Pseudomonas putida PP_2442 – UPF0502 protein PP_2442

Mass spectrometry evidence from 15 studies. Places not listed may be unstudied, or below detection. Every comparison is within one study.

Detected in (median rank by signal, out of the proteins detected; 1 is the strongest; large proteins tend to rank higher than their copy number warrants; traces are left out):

  cultured cells | #790 of 2000 (15 studies, middle half 700 to 920)

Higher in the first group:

  gacA deletion vs parent strain, in engineered Pseudomonas putida KT2440 strain 2162 cells: 2.2x (n=4)
  CRISPRi PP_0368+PP_0751+PP_0812 vs control strain, in Pseudomonas putida KT2440 CRISPRi strains engineered for isoprenol production: 2x (n=3)
  CRISPRi PP_0368+PP_0751+PP_0813 vs control strain, in Pseudomonas putida KT2440 CRISPRi strains engineered for isoprenol production: 1.9x (n=3)
  CRISPRi PP_0368+PP_0751+PP_4189 vs control strain, in Pseudomonas putida KT2440 CRISPRi strains engineered for isoprenol production: 1.9x (n=3)
  CRISPRi PP_0368+PP_0812+PP_0814 vs control strain, in Pseudomonas putida KT2440 CRISPRi strains engineered for isoprenol production: 1.8x (n=3); this study has 4 more such comparisons